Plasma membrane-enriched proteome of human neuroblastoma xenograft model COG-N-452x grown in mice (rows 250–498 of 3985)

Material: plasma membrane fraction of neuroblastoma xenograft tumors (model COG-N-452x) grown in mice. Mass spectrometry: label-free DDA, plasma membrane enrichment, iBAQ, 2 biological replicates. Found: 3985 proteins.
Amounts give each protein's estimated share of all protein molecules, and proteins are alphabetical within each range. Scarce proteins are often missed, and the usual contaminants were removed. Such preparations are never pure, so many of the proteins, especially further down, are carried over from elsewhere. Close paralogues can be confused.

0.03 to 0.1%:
• ABCB6 – ATP-binding cassette sub-family B member 6 | annotated in: cell membrane and mitochondrion
• ABCC1 – Multidrug resistance-associated protein 1 | annotated in: cell membrane and basolateral cell membrane
• ACTR3 – Actin-related protein 3 | annotated in: cytoplasm and cytoskeleton
• ADPGK – ADP-dependent glucokinase | annotated in: secreted
• AHSA1 – Activator of 90 kDa heat shock protein ATPase homolog 1 | annotated in: cytoplasm and cytosol
• ALCAM – CD166 antigen | annotated in: cell membrane and cell projection
• ANK1 – Ankyrin-1 | annotated in: cytoplasm and cytoskeleton
• ANO6 – Anoctamin-6 | annotated in: cell membrane
• ANP32E – Acidic leucine-rich nuclear phosphoprotein 32 family member E | annotated in: cytoplasm and nucleus
• ANXA6 – Annexin A6 | annotated in: cytoplasm and melanosome
• AP2B1 – AP-2 complex subunit beta | annotated in: cell membrane and membrane
• APOC1 – Apolipoprotein C-I | annotated in: secreted
• ARL6IP5 – PRA1 family protein 3 | annotated in: endoplasmic reticulum and cell membrane
• ATIC – Bifunctional purine biosynthesis protein ATIC | annotated in: cytoplasm and cytosol
• ATP5MK – ATP synthase F(0) complex subunit k, mitochondrial | annotated in: mitochondrion
• ATP6V1A – V-type proton ATPase catalytic subunit A | annotated in: cytoplasm and cytosol
• ATP6V1B2 – V-type proton ATPase subunit B, brain isoform | annotated in: apical cell membrane and melanosome
• ATP6V1E1 – V-type proton ATPase subunit E 1 | annotated in: apical cell membrane and cytoplasmic vesicle
• ATP6V1F – V-type proton ATPase subunit F | annotated in: cytoplasmic vesicle and secretory vesicle
• ATP6V1G1 – V-type proton ATPase subunit G 1 | annotated in: apical cell membrane
• BANF1 – Barrier-to-autointegration factor | annotated in: nucleus and chromosome
• BCAP31 – B-cell receptor-associated protein 31 | annotated in: endoplasmic reticulum
• BOLA2 – BolA-like protein 2 | annotated in: cytoplasm and nucleus
• CADM1 – Cell adhesion molecule 1 | annotated in: cell membrane and synapse
• CAND1 – Cullin-associated NEDD8-dissociated protein 1 | annotated in: cytoplasm and nucleus
• CAPZA1 – F-actin-capping protein subunit alpha-1 | annotated in: cytoplasm and cytoskeleton
• CCT3 – T-complex protein 1 subunit gamma | annotated in: cytoplasm
• CCT4 – T-complex protein 1 subunit delta | annotated in: cytoplasm and melanosome
• CCT5 – T-complex protein 1 subunit epsilon | annotated in: cytoplasm and cytoskeleton
• CCT6A – T-complex protein 1 subunit zeta | annotated in: cytoplasm
• CCT8 – T-complex protein 1 subunit theta | annotated in: cytoplasm and cytoskeleton
• CD276 – CD276 antigen | annotated in: membrane
• CD99 – CD99 antigen | annotated in: membrane
• CHP1 – Calcineurin B homologous protein 1 | annotated in: nucleus and cytoplasm
• CNPY2 – Protein canopy homolog 2 | annotated in: endoplasmic reticulum
• COX4I1 – Cytochrome c oxidase subunit 4 isoform 1, mitochondrial | annotated in: mitochondrion
• COX6A1 – Cytochrome c oxidase subunit 6A1, mitochondrial | annotated in: mitochondrion
• CTNNA2 – Catenin alpha-2 | annotated in: cell membrane and cytoplasm
• CYC1 – Cytochrome c1, heme protein, mitochondrial | annotated in: mitochondrion
• DDAH1 – N(G),N(G)-dimethylarginine dimethylaminohydrolase 1
• DDX1 – ATP-dependent RNA helicase DDX1 | annotated in: nucleus and cytoplasm
• DHRS7 – Dehydrogenase/reductase SDR family member 7 | annotated in: endoplasmic reticulum
• DNAJA1 – DnaJ homolog subfamily A member 1 | annotated in: membrane and cytoplasm
• DNAJB11 – DnaJ homolog subfamily B member 11 | annotated in: endoplasmic reticulum
• DPM3 – Dolichol-phosphate mannosyltransferase subunit 3 | annotated in: endoplasmic reticulum
• DPYSL5 – Dihydropyrimidinase-related protein 5 | annotated in: cytoplasm
• DSTN – Destrin
• EBP – 3-beta-hydroxysteroid-Delta(8),Delta(7)-isomerase | annotated in: endoplasmic reticulum and nucleus
• EEF1D – Elongation factor 1-delta | annotated in: nucleus
• EIF1 – Eukaryotic translation initiation factor 1 | annotated in: cytoplasm
• EIF4A1 – Eukaryotic initiation factor 4A-I | annotated in: cytoplasm and perinuclear region
• ENO2 – Gamma-enolase | annotated in: cytoplasm and cell membrane
• ERGIC1 – Endoplasmic reticulum-Golgi intermediate compartment protein 1 | annotated in: endoplasmic reticulum and Golgi
• ERLIN2 – Erlin-2 | annotated in: endoplasmic reticulum
• ERO1A – ERO1-like protein alpha | annotated in: endoplasmic reticulum and Golgi
• ERP29 – Endoplasmic reticulum resident protein 29 | annotated in: endoplasmic reticulum and melanosome
• ERP44 – Endoplasmic reticulum resident protein 44 | annotated in: endoplasmic reticulum
• ESYT1 – Extended synaptotagmin-1 | annotated in: endoplasmic reticulum and cell membrane
• FAM163B – Protein FAM163B | annotated in: membrane
• FARP1 – FERM, ARHGEF and pleckstrin domain-containing protein 1 | annotated in: cell membrane and synapse
• FASN – Fatty acid synthase | annotated in: cytoplasm and melanosome
• FEN1 – Flap endonuclease 1 | annotated in: nucleus and nucleolus
• FKBP8 – Peptidyl-prolyl cis-trans isomerase FKBP8 | annotated in: mitochondrion
• GAL – Galanin peptides | annotated in: secreted
• GDI1 – Rab GDP dissociation inhibitor alpha | annotated in: cytoplasm and Golgi
• GDI2 – Rab GDP dissociation inhibitor beta | annotated in: cytoplasm and membrane
• GLG1 – Golgi apparatus protein 1 | annotated in: Golgi and cytoplasm
• GLO1 – Lactoylglutathione lyase
• GNAI1 – Guanine nucleotide-binding protein G(i) subunit alpha-1 | annotated in: nucleus and cytoplasm
• GNAZ – Guanine nucleotide-binding protein G(z) subunit alpha | annotated in: membrane
• GNG12 – Guanine nucleotide-binding protein G(I)/G(S)/G(O) subunit gamma-12 | annotated in: cell membrane
• GPC1 – Glypican-1 | annotated in: cell membrane and endosome
• GPC2 – Glypican-2 | annotated in: cell membrane and secreted
• HMGB1/HMGB1P1 – High mobility group protein B1 | annotated in: nucleus and chromosome
• HMGB2 – High mobility group protein B2 | annotated in: nucleus and chromosome
• HNRNPA2B1 – Heterogeneous nuclear ribonucleoproteins A2/B1 | annotated in: nucleus and nucleoplasm
• HNRNPD – Heterogeneous nuclear ribonucleoprotein D0 | annotated in: nucleus and cytoplasm
• HNRNPU – Heterogeneous nuclear ribonucleoprotein U | annotated in: nucleus and chromosome
• HPRT1 – Hypoxanthine-guanine phosphoribosyltransferase | annotated in: cytoplasm
• HS2ST1 – Heparan sulfate 2-O-sulfotransferase 1 | annotated in: Golgi
• HSD17B11 – Estradiol 17-beta-dehydrogenase 11 | annotated in: endoplasmic reticulum and lipid droplet
• HSPA1B/HSPA1A – Heat shock 70 kDa protein 1B | annotated in: cytoplasm and cytoskeleton
• HSPA4 – Heat shock 70 kDa protein 4 | annotated in: cytoplasm
• HSPA9 – Stress-70 protein, mitochondrial | annotated in: mitochondrion and nucleus
• IDH2 – Isocitrate dehydrogenase [NADP], mitochondrial | annotated in: mitochondrion
• IER3IP1 – Immediate early response 3-interacting protein 1 | annotated in: endoplasmic reticulum
• IMMT – MICOS complex subunit MIC60 | annotated in: mitochondrion
• IPO5 – Importin-5 | annotated in: cytoplasm and nucleus
• ISLR2 – Immunoglobulin superfamily containing leucine-rich repeat protein 2 | annotated in: cell membrane
• ITGB1 – Integrin beta-1 | annotated in: cell membrane and cell projection
• KDELR1 – ER lumen protein-retaining receptor 1 | annotated in: Golgi and cytoplasmic vesicle
• KDELR2 – ER lumen protein-retaining receptor 2 | annotated in: endoplasmic reticulum and Golgi
• KPNB1 – Importin subunit beta-1 | annotated in: cytoplasm and nucleus
• LMAN1 – Protein ERGIC-53 | annotated in: endoplasmic reticulum and Golgi
• LMAN2 – Vesicular integral-membrane protein VIP36 | annotated in: endoplasmic reticulum and Golgi
• LNPK – Endoplasmic reticulum junction formation protein lunapark | annotated in: endoplasmic reticulum
• LPCAT1 – Lysophosphatidylcholine acyltransferase 1 | annotated in: endoplasmic reticulum and Golgi
• LYN – Tyrosine-protein kinase Lyn | annotated in: cell membrane and nucleus
• MCAM – Cell surface glycoprotein MUC18 | annotated in: membrane
• MDH1 – Malate dehydrogenase, cytoplasmic | annotated in: cytoplasm and cytosol
• MDH2 – Malate dehydrogenase, mitochondrial | annotated in: mitochondrion
• MESD – LRP chaperone MESD | annotated in: endoplasmic reticulum
• MGST2 – Microsomal glutathione S-transferase 2 | annotated in: endoplasmic reticulum and microsome membrane
• MIF – Macrophage migration inhibitory factor | annotated in: secreted and cytoplasm
• MTCH2 – Mitochondrial carrier homolog 2 | annotated in: mitochondrion
• MTDH – Protein LYRIC | annotated in: endoplasmic reticulum and nucleus
• MTX2 – Metaxin-2 | annotated in: mitochondrion
• MXRA7 – Matrix-remodeling-associated protein 7 | annotated in: membrane
• NAP1L1 – Nucleosome assembly protein 1-like 1 | annotated in: nucleus and melanosome
• NAP1L4 – Nucleosome assembly protein 1-like 4 | annotated in: nucleus and cytoplasm
• NCL – Nucleolin | annotated in: nucleus and nucleolus
• NDFIP1 – NEDD4 family-interacting protein 1 | annotated in: endosome membrane and Golgi
• NDRG1 – Protein NDRG1 | annotated in: cytoplasm and cytosol
• NDUFA8 – NADH dehydrogenase [ubiquinone] 1 alpha subcomplex subunit 8 | annotated in: mitochondrion
• NDUFS3 – NADH dehydrogenase [ubiquinone] iron-sulfur protein 3, mitochondrial | annotated in: mitochondrion
• NDUFS4 – NADH dehydrogenase [ubiquinone] iron-sulfur protein 4, mitochondrial | annotated in: mitochondrion
• NUCB2 – Nucleobindin-2 | annotated in: Golgi and membrane
• OSTC – Oligosaccharyltransferase complex subunit OSTC | annotated in: endoplasmic reticulum and membrane
• PAFAH1B3 – Platelet-activating factor acetylhydrolase IB subunit alpha1 | annotated in: cytoplasm
• PAGE2/PAGE2B – P antigen family member 2
• PALM – Paralemmin-1 | annotated in: cell membrane and cell projection
• PANX1 – Pannexin-1 | annotated in: cell membrane and endoplasmic reticulum
• PCBP1 – Poly(rC)-binding protein 1 | annotated in: nucleus and cytoplasm
• PCBP2 – Poly(rC)-binding protein 2 | annotated in: nucleus and cytoplasm
• PCNA – Proliferating cell nuclear antigen | annotated in: nucleus
• PFDN4 – Prefoldin subunit 4 | annotated in: nucleus and cytoplasm
• PGAM1 – Phosphoglycerate mutase 1
• PGRMC1 – Membrane-associated progesterone receptor component 1 | annotated in: microsome membrane and smooth endoplasmic reticulum membrane
• PHPT1 – 14 kDa phosphohistidine phosphatase | annotated in: cytoplasm
• PPP1CB – Serine/threonine-protein phosphatase PP1-beta catalytic subunit | annotated in: cytoplasm and nucleus
• PPP2CA – Serine/threonine-protein phosphatase 2A catalytic subunit alpha isoform | annotated in: cytoplasm and nucleus
• PSMA2 – Proteasome subunit alpha type-2 | annotated in: cytoplasm and nucleus
• PSMA5 – Proteasome subunit alpha type-5 | annotated in: cytoplasm and nucleus
• PSMA7 – Proteasome subunit alpha type-7 | annotated in: cytoplasm and nucleus
• PSMB3 – Proteasome subunit beta type-3 | annotated in: cytoplasm and nucleus
• PSME1 – Proteasome activator complex subunit 1
• PSMF1 – Proteasome inhibitor PI31 subunit | annotated in: cytoplasm and endoplasmic reticulum
• PTBP1 – Polypyrimidine tract-binding protein 1 | annotated in: nucleus
• PTGES3 – Prostaglandin E synthase 3 | annotated in: cytoplasm
• PTK7 – Inactive tyrosine-protein kinase 7 | annotated in: membrane and cell junction
• RAB10 – Ras-related protein Rab-10 | annotated in: cytoplasmic vesicle membrane and Golgi
• RAB2B – Ras-related protein Rab-2B | annotated in: cell membrane and endoplasmic reticulum
• RAB6A – Ras-related protein Rab-6A | annotated in: Golgi and cytoplasmic vesicle
• RACK1 – Small ribosomal subunit protein RACK1 | annotated in: cell membrane and cytoplasm
• RBBP4 – Histone-binding protein RBBP4 | annotated in: nucleus and chromosome
• RDH11 – Retinol dehydrogenase 11 | annotated in: endoplasmic reticulum
• REEP5 – Receptor expression-enhancing protein 5 | annotated in: endoplasmic reticulum and sarcoplasmic reticulum membrane
• RHOG – Rho-related GTP-binding protein RhoG | annotated in: cell membrane
• ROCK2 – Rho-associated protein kinase 2 | annotated in: cytoplasm and cell membrane
• RPL10A – Large ribosomal subunit protein uL1 | annotated in: cytoplasm
• RPL11 – Large ribosomal subunit protein uL5 | annotated in: nucleus and nucleolus
• RPL13 – Large ribosomal subunit protein eL13 | annotated in: cytoplasm
• RPL13A – Large ribosomal subunit protein uL13 | annotated in: cytoplasm
• RPL14 – Large ribosomal subunit protein eL14 | annotated in: cytoplasm
• RPL15 – Large ribosomal subunit protein eL15 | annotated in: cytoplasm
• RPL17 – Large ribosomal subunit protein uL22 | annotated in: cytoplasm
• RPL19 – Large ribosomal subunit protein eL19 | annotated in: cytoplasm
• RPL21 – Large ribosomal subunit protein eL21 | annotated in: cytoplasm and cytosol
• RPL23 – Large ribosomal subunit protein uL14 | annotated in: cytoplasm
• RPL23A – Large ribosomal subunit protein uL23 | annotated in: cytoplasm and nucleus
• RPL27 – Large ribosomal subunit protein eL27 | annotated in: cytoplasm and cytosol
• RPL27A – Large ribosomal subunit protein uL15 | annotated in: cytoplasm
• RPL29 – Large ribosomal subunit protein eL29 | annotated in: cytoplasm
• RPL3 – Large ribosomal subunit protein uL3 | annotated in: nucleus and nucleolus
• RPL31 – Large ribosomal subunit protein eL31 | annotated in: cytoplasm
• RPL35 – Large ribosomal subunit protein uL29 | annotated in: cytoplasm
• RPL36 – Large ribosomal subunit protein eL36 | annotated in: cytoplasm and cytosol
• RPL4 – Large ribosomal subunit protein uL4 | annotated in: cytoplasm
• RPL5 – Large ribosomal subunit protein uL18 | annotated in: cytoplasm and nucleus
• RPL7 – Large ribosomal subunit protein uL30 | annotated in: cytoplasm
• RPL7A – Large ribosomal subunit protein eL8 | annotated in: cytoplasm
• RPL8 – Large ribosomal subunit protein uL2 | annotated in: cytoplasm
• RPL9 – Large ribosomal subunit protein uL6 | annotated in: cytoplasm
• RPS12 – Small ribosomal subunit protein eS12 | annotated in: cytoplasm and nucleus
• RPS13 – Small ribosomal subunit protein uS15 | annotated in: cytoplasm and nucleus
• RPS14 – Small ribosomal subunit protein uS11 | annotated in: cytoplasm and nucleus
• RPS15A – Small ribosomal subunit protein uS8 | annotated in: cytoplasm and nucleus
• RPS17 – Small ribosomal subunit protein eS17 | annotated in: cytoplasm and nucleus
• RPS20 – Small ribosomal subunit protein uS10 | annotated in: cytoplasm
• RPS26/RPS26P11 – Small ribosomal subunit protein eS26 | annotated in: cytoplasm and cytosol
• RPS3 – Small ribosomal subunit protein uS3 | annotated in: cytoplasm and nucleus
• RPS8 – Small ribosomal subunit protein eS8 | annotated in: cytoplasm and membrane
• RPSA – Small ribosomal subunit protein uS2 | annotated in: cell membrane and cytoplasm
• RTN1 – Reticulon-1 | annotated in: endoplasmic reticulum and Golgi
• RTN4 – Reticulon-4 | annotated in: endoplasmic reticulum and cell membrane
• RUVBL1 – RuvB-like 1 | annotated in: nucleus and nucleoplasm
• SCAMP2 – Secretory carrier-associated membrane protein 2 | annotated in: Golgi and recycling endosome membrane
• SDC1 – Syndecan-1 | annotated in: membrane and secreted
• SEC61G – Protein transport protein Sec61 subunit gamma | annotated in: endoplasmic reticulum
• SEC63 – Translocation protein SEC63 homolog | annotated in: endoplasmic reticulum
• SELENOF – Selenoprotein F | annotated in: endoplasmic reticulum
• SFXN1 – Sideroflexin-1 | annotated in: mitochondrion
• SLC10A4 – Sodium/bile acid cotransporter 4 | annotated in: cell membrane
• SLC1A4 – Neutral amino acid transporter A | annotated in: membrane and melanosome
• SLC1A5 – Neutral amino acid transporter B(0) | annotated in: cell membrane and melanosome
• SLC25A6 – ADP/ATP translocase 3 | annotated in: mitochondrion and membrane
• SLC2A1 – Solute carrier family 2, facilitated glucose transporter member 1 | annotated in: cell membrane and melanosome
• SLC31A1 – High affinity copper uptake protein 1 | annotated in: cell membrane and early endosome membrane
• SLC39A14 – Metal cation symporter ZIP14 | annotated in: cell membrane and apical cell membrane
• SLC7A5 – Large neutral amino acids transporter small subunit 1 | annotated in: apical cell membrane and cell membrane
• SPCS1 – Signal peptidase complex subunit 1 | annotated in: endoplasmic reticulum
• SPCS2 – Signal peptidase complex subunit 2 | annotated in: endoplasmic reticulum
• SPCS3 – Signal peptidase complex subunit 3 | annotated in: endoplasmic reticulum
• SPTAN1 – Spectrin alpha chain, non-erythrocytic 1 | annotated in: cytoplasm and cytoskeleton
• SPTBN1 – Spectrin beta chain, non-erythrocytic 1 | annotated in: cytoplasm and cytoskeleton
• SRPRB – Signal recognition particle receptor subunit beta | annotated in: endoplasmic reticulum
• SSB – Lupus La protein | annotated in: nucleus
• SSR1 – Translocon-associated protein subunit alpha | annotated in: endoplasmic reticulum
• SSR3 – Translocon-associated protein subunit gamma | annotated in: endoplasmic reticulum
• STIP1 – Stress-induced-phosphoprotein 1 | annotated in: cytoplasm and nucleus
• STMN2 – Stathmin-2 | annotated in: cytoplasm and perinuclear region
• STX12 – Syntaxin-12 | annotated in: endosome membrane and Golgi
• STX16 – Syntaxin-16 | annotated in: Golgi and cytoplasm
• STX2 – Syntaxin-2 | annotated in: membrane
• TCP1 – T-complex protein 1 subunit alpha | annotated in: cytoplasm and cytosol
• TECR – Very-long-chain enoyl-CoA reductase | annotated in: endoplasmic reticulum
• TH – Tyrosine 3-monooxygenase | annotated in: cytoplasm and perinuclear region
• TM9SF3 – Transmembrane 9 superfamily member 3 | annotated in: membrane
• TM9SF4 – Transmembrane 9 superfamily member 4 | annotated in: membrane and Golgi
• TMED4 – Transmembrane emp24 domain-containing protein 4 | annotated in: endoplasmic reticulum
• TMEM165 – Putative divalent cation/proton antiporter TMEM165 | annotated in: Golgi
• TMEM205 – Transmembrane protein 205 | annotated in: membrane
• TMEM258 – Dolichyl-diphosphooligosaccharide--protein glycosyltransferase subunit TMEM258 | annotated in: membrane and endoplasmic reticulum
• TMEM63B – Mechanosensitive cation channel TMEM63B | annotated in: cell membrane and endoplasmic reticulum
• TMEM97 – Sigma intracellular receptor 2 | annotated in: rough endoplasmic reticulum membrane and nucleus
• TMT1A – Thiol S-methyltransferase TMT1A | annotated in: lipid droplet and endoplasmic reticulum
• TOMM20 – Mitochondrial import receptor subunit TOM20 homolog | annotated in: mitochondrion
• TOMM40 – Mitochondrial import receptor subunit TOM40 homolog | annotated in: mitochondrion
• TOMM6 – Mitochondrial import receptor subunit TOM6 homolog | annotated in: mitochondrion
• TPM4 – Tropomyosin alpha-4 chain | annotated in: cytoplasm and cytoskeleton
• TRIM28 – Transcription intermediary factor 1-beta | annotated in: nucleus
• TSN – Translin | annotated in: cytoplasm and nucleus
• UBA1 – Ubiquitin-like modifier-activating enzyme 1 | annotated in: cytoplasm and mitochondrion
• UBE2G2 – Ubiquitin-conjugating enzyme E2 G2 | annotated in: endoplasmic reticulum and lipid droplet
• UBE2I – SUMO-conjugating enzyme UBC9 | annotated in: nucleus and cytoplasm
• UFM1 – Ubiquitin-fold modifier 1 | annotated in: nucleus and cytoplasm
• UGGT1 – UDP-glucose:glycoprotein glucosyltransferase 1 | annotated in: endoplasmic reticulum
• UQCRB – Cytochrome b-c1 complex subunit 7 | annotated in: mitochondrion
• UQCRFS1/UQCRFS1P1 – Cytochrome b-c1 complex subunit Rieske, mitochondrial | annotated in: mitochondrion
• VAMP2 – Vesicle-associated membrane protein 2 | annotated in: cytoplasmic vesicle and secretory vesicle
• VAPA – Vesicle-associated membrane protein-associated protein A | annotated in: endoplasmic reticulum and cell membrane
• VAT1 – Synaptic vesicle membrane protein VAT-1 homolog | annotated in: cytoplasm and mitochondrion
• VDAC2 – Non-selective voltage-gated ion channel VDAC2 | annotated in: mitochondrion and membrane
• VDAC3 – Non-selective voltage-gated ion channel VDAC3 | annotated in: mitochondrion and membrane
• VIM – Vimentin | annotated in: cytoplasm and cytoskeleton
• VMP1 – Vacuole membrane protein 1 | annotated in: endoplasmic reticulum and cell membrane
• ZMPSTE24 – CAAX prenyl protease 1 homolog | annotated in: endoplasmic reticulum and nucleus

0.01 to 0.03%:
• ALDH3A2 – Aldehyde dehydrogenase family 3 member A2 | annotated in: microsome membrane and endoplasmic reticulum
• MLEC – Malectin | annotated in: endoplasmic reticulum